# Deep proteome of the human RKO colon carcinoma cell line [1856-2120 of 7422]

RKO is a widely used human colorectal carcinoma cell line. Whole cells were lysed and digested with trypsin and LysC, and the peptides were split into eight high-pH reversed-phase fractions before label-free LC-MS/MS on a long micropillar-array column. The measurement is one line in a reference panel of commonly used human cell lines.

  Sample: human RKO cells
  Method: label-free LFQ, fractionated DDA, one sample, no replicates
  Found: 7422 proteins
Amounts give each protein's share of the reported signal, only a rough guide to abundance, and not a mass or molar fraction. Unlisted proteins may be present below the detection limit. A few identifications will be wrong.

  POLE3 [Q9NRF9]	81 ppm
  SEC24B [O95487]	81 ppm
  RAB35 [Q15286]	81 ppm
  STK4 [Q13043]	81 ppm
  PITPNA [Q00169]	80 ppm
  UTP3 [Q9NQZ2]	80 ppm
  DDX51 [Q8N8A6]	80 ppm
  K4EN11 GAPDH	80 ppm
  QNG1 [Q5T6V5]	80 ppm
  IFITM3 [Q01628]	80 ppm
  ACBD3 [Q9H3P7]	80 ppm
  CRNKL1 [Q9BZJ0]	80 ppm
  MRPL19 [P49406]	80 ppm
  LGALS3 [P17931]	80 ppm
  PFDN4 [Q9NQP4]	80 ppm
  UBE2T [Q9NPD8]	80 ppm
  DENR [O43583]	80 ppm
  RBM12B [Q8IXT5]	80 ppm
  BIRC6 [Q9NR09]	80 ppm
  AP1M1 [Q9BXS5]	80 ppm
  SLC4A2 [P04920]	80 ppm
  TRIM33 [Q9UPN9]	80 ppm
  TFB2M [Q9H5Q4]	80 ppm
  SEC13 [P55735]	80 ppm
  EDC3 [Q96F86]	80 ppm
  TRMT61A [Q96FX7]	80 ppm
  HNRNPH2 [P55795]	80 ppm
  MRI1 [Q9BV20]	80 ppm
  RPL37A [P61513]	79 ppm
  PM20D2 [Q8IYS1]	79 ppm
  ILKAP [Q9H0C8]	79 ppm
  PCK2 [Q16822]	79 ppm
  NDUFA13 [Q9P0J0]	79 ppm
  PARN [O95453]	79 ppm
  ATAD3B [Q5T9A4]	79 ppm
  RIOX2 [Q8IUF8]	79 ppm
  MRPS7 [Q9Y2R9]	79 ppm
  CNTRL [Q7Z7A1]	79 ppm
  GPT2 [Q8TD30]	79 ppm
  CUL4B [Q13620]	79 ppm
  CREBZF [Q9NS37]	79 ppm
  BTAF1 [O14981]	79 ppm
  CIRBP [Q14011]	79 ppm
  SCAF4 [O95104]	79 ppm
  MRPS18B [Q9Y676]	79 ppm
  RNF114 [Q9Y508]	79 ppm
  RAE1 [P78406]	79 ppm
  RASA1 [P20936]	79 ppm
  DPP9 [Q86TI2]	78 ppm
  LAS1L [Q9Y4W2]	78 ppm
  COPS6 [Q7L5N1]	78 ppm
  CDC42BPA [Q5VT25]	78 ppm
  DHX16 [O60231]	78 ppm
  ACADSB [P45954]	78 ppm
  HSP90AB4P [Q58FF6]	78 ppm
  PFKL [P17858]	78 ppm
  NOP16 [Q9Y3C1]	78 ppm
  WAPL [Q7Z5K2]	78 ppm
  STAG2 [Q8N3U4]	78 ppm
  P3H1 [Q32P28]	78 ppm
  PWP1 [Q13610]	78 ppm
  TOR4A [Q9NXH8]	78 ppm
  TUBB3 [Q13509]	77 ppm
  STT3B [Q8TCJ2]	77 ppm
  OXSR1 [O95747]	77 ppm
  FBLL1 [A6NHQ2]	77 ppm
  FASTKD5 [Q7L8L6]	77 ppm
  MAP2K2 [P36507]	77 ppm
  HERC2 [O95714]	77 ppm
  GMPPA [Q96IJ6]	77 ppm
  SUCLG2 [Q96I99]	77 ppm
  OXA1L [Q15070]	77 ppm
  TM9SF3 [Q9HD45]	77 ppm
  ACOT1 [Q86TX2]	77 ppm
  TM9SF2 [Q99805]	77 ppm
  FRG1 [Q14331]	77 ppm
  CDCP1 [Q9H5V8]	76 ppm
  TRAF2 [Q12933]	76 ppm
  SEPHS1 [P49903]	76 ppm
  COX7C [P15954]	76 ppm
  NDUFV1 [P49821]	76 ppm
  UTP25 [Q68CQ4]	76 ppm
  LPP [Q93052]	76 ppm
  TRIP10 [Q15642]	76 ppm
  LSM14A [Q8ND56]	75 ppm
  CYB5A [P00167]	75 ppm
  RBM27 [Q9P2N5]	75 ppm
  GPATCH4 [Q5T3I0]	75 ppm
  RMC1 [Q96DM3]	75 ppm
  KDM3B [Q7LBC6]	75 ppm
  RPA3 [P35244]	75 ppm
  GOLM1 [Q8NBJ4]	75 ppm
  CARHSP1 [Q9Y2V2]	75 ppm
  TUBA1C [Q9BQE3]	75 ppm
  NXF1 [Q9UBU9]	75 ppm
  TIPRL [O75663]	75 ppm
  GGCT [O75223]	75 ppm
  OGFOD1 [Q8N543]	74 ppm
  IMMT [C9J406]	74 ppm
  SCD [O00767]	74 ppm
  THOC1 [Q96FV9]	74 ppm
  EMG1 [Q92979]	74 ppm
  P4HA1 [Q5VSQ6]	74 ppm
  ATOX1 [O00244]	74 ppm
  USP47 [Q96K76]	74 ppm
  PSMF1 [Q92530]	74 ppm
  NAA25 [Q14CX7]	74 ppm
  STAT3 [P40763]	74 ppm
  A0A096LPI6	74 ppm
  MAGED2 [Q9UNF1]	74 ppm
  UBLCP1 [Q8WVY7]	74 ppm
  AKR7A2 [O43488]	74 ppm
  POLD1 [P28340]	73 ppm
  EXOSC8 [Q96B26]	73 ppm
  NLE1 [Q9NVX2]	73 ppm
  CDK5 [Q00535]	73 ppm
  EIF2B2 [P49770]	73 ppm
  ZC3H11A [O75152]	73 ppm
  EXOSC9 [Q06265]	73 ppm
  PAIP1 [Q9H074]	73 ppm
  MSI1 [O43347]	73 ppm
  UBE3A [Q05086]	73 ppm
  RRP7A [Q9Y3A4]	73 ppm
  POFUT1 [Q9H488]	73 ppm
  ATP6V0D1 [P61421]	73 ppm
  YME1L1 [Q96TA2]	73 ppm
  TOMM20 [Q15388]	73 ppm
  IST1 [P53990]	73 ppm
  CTCF [P49711]	73 ppm
  UTP6 [Q9NYH9]	73 ppm
  SERPINB8 [P50452]	73 ppm
  IMP4 [Q96G21]	73 ppm
  IRGQ [Q8WZA9]	73 ppm
  KRT9 [P35527]	73 ppm
  NCOA5 [Q9HCD5]	72 ppm
  PPIH [O43447]	72 ppm
  RGS10 [O43665]	72 ppm
  ASB6 [Q9NWX5]	72 ppm
  SDCBP [O00560]	72 ppm
  PELO [Q9BRX2]	72 ppm
  NSA2 [O95478]	72 ppm
  TRIR [Q9BQ61]	72 ppm
  HCCS [P53701]	72 ppm
  SRFBP1 [Q8NEF9]	72 ppm
  ATP6V0A1 [Q93050]	72 ppm
  EXOC4 [Q96A65]	72 ppm
  TUBGCP2 [Q9BSJ2]	72 ppm
  KIF2C [Q99661]	72 ppm
  NSUN5 [Q96P11]	71 ppm
  RALA [P11233]	71 ppm
  RABGAP1 [Q9Y3P9]	71 ppm
  PPIL1 [Q9Y3C6]	71 ppm
  BCL10 [O95999]	71 ppm
  PITHD1 [Q9GZP4]	71 ppm
  IDI1 [Q13907]	71 ppm
  TIMM8B [Q9Y5J9]	71 ppm
  CSNK1E [P49674]	71 ppm
  DNAAF5 [Q86Y56]	71 ppm
  MYH14 [Q7Z406]	71 ppm
  NTPCR [Q9BSD7]	71 ppm
  SMARCC1 [Q92922]	70 ppm
  PMM2 [O15305]	70 ppm
  VTA1 [Q9NP79]	70 ppm
  DHX29 [Q7Z478]	70 ppm
  LUC7L [Q9NQ29]	70 ppm
  PRKRA [O75569]	70 ppm
  DTD1 [Q8TEA8]	70 ppm
  PARVA [Q9NVD7]	70 ppm
  CISD1 [Q9NZ45]	70 ppm
  HEXIM1 [O94992]	70 ppm
  MRPS34 [P82930]	70 ppm
  PRKAA1 [Q13131]	70 ppm
  ZRANB2 [O95218]	70 ppm
  PYCR2 [Q96C36]	70 ppm
  SYMPK [Q92797]	70 ppm
  DCUN1D5 [Q9BTE7]	70 ppm
  HIP1R [O75146]	70 ppm
  PPP6R1 [Q9UPN7]	70 ppm
  PKM2 [H3BQ34]	69 ppm
  IGBP1 [P78318]	69 ppm
  BRD2 [P25440]	69 ppm
  MAP1S [Q66K74]	69 ppm
  UTP18 [Q9Y5J1]	69 ppm
  NOM1 [Q5C9Z4]	69 ppm
  TARS2 [Q9BW92]	69 ppm
  LSM12 [Q3MHD2]	69 ppm
  EMC8 [O43402]	69 ppm
  METTL3 [Q86U44]	69 ppm
  SLC25A22 [Q9H936]	69 ppm
  AARS2 [Q5JTZ9]	69 ppm
  ANP32E [Q9BTT0]	69 ppm
  AATF [Q9NY61]	69 ppm
  ARRB2 [P32121]	69 ppm
  FLYWCH2 [Q96CP2]	69 ppm
  EIF4G3 [A0A0U1RQK7]	68 ppm
  HSD17B11 [Q8NBQ5]	68 ppm
  COPS8 [Q99627]	68 ppm
  DARS2 [Q6PI48]	68 ppm
  CUX1 [P39880]	68 ppm
  UBR7 [Q8N806]	68 ppm
  APP [P05067]	68 ppm
  RCL1 [Q9Y2P8]	68 ppm
  FTL [P02792]	68 ppm
  DCTN3 [O75935]	68 ppm
  NIT1 [Q86X76]	68 ppm
  WDR74 [Q6RFH5]	68 ppm
  MRPS25 [P82663]	68 ppm
  PFN2 [C9J0J7]	68 ppm
  CBR3 [O75828]	68 ppm
  GALE [Q14376]	68 ppm
  FHOD1 [Q9Y613]	68 ppm
  MAVS [Q7Z434]	68 ppm
  MBOAT7 [Q96N66]	68 ppm
  ANKLE2 [Q86XL3]	68 ppm
  DCK [P27707]	68 ppm
  B4DZC6 BBSome complex member BBS5	67 ppm
  TUBA1A [Q71U36]	67 ppm
  TMF1 [P82094]	67 ppm
  PRPF38A [Q8NAV1]	67 ppm
  PAXX [Q9BUH6]	67 ppm
  CORO7 [P57737]	67 ppm
  RFC3 [P40938]	67 ppm
  KIAA0415 [A4D1Z4]	67 ppm
  VMP1 [Q96GC9]	67 ppm
  PAF1 [Q8N7H5]	67 ppm
  LARP4 [Q71RC2]	67 ppm
  GALK1 [P51570]	67 ppm
  UBXN7 [O94888]	67 ppm
  DHODH [Q02127]	67 ppm
  SMYD5 [Q6GMV2]	67 ppm
  INTS3 [Q68E01]	67 ppm
  WDR33 [Q9C0J8]	67 ppm
  GPHN [Q9NQX3]	67 ppm
  FXYD5 [Q96DB9]	66 ppm
  FAHD1 [Q6P587]	66 ppm
  HEBP1 [Q9NRV9]	66 ppm
  AKAP1 [Q92667]	66 ppm
  MAPK3 [P27361]	66 ppm
  ZEB1 [P37275]	66 ppm
  PRPF31 [Q8WWY3]	66 ppm
  RSU1 [Q15404]	66 ppm
  DNAJC3 [Q13217]	66 ppm
  PIK3R4 [Q99570]	66 ppm
  RHOT2 [Q8IXI1]	66 ppm
  PIN1 [Q13526]	66 ppm
  GMFB [P60983]	66 ppm
  RIOX1 [Q9H6W3]	66 ppm
  MAP2K1 [Q02750]	66 ppm
  POLR1B [Q9H9Y6]	66 ppm
  SKIC8 [Q9GZS3]	66 ppm
  COX6B1 [P14854]	66 ppm
  UQCRH/UQCRHL [P07919]	65 ppm
  RPA2 [P15927]	65 ppm
  MYO5A [Q9Y4I1]	65 ppm
  GLRX5 [Q86SX6]	65 ppm
  SH3BGRL [O75368]	65 ppm
  TPMT [P51580]	65 ppm
  NOL11 [Q9H8H0]	65 ppm
  RHOG [P84095]	65 ppm
  ATXN2 [A0A2R8YDM9]	65 ppm
  PDHX [O00330]	65 ppm
  NFS1 [Q9Y697]	65 ppm
  MRRF [Q96E11]	65 ppm
  HIP1 [O00291]	65 ppm
  TSG101 [Q99816]	65 ppm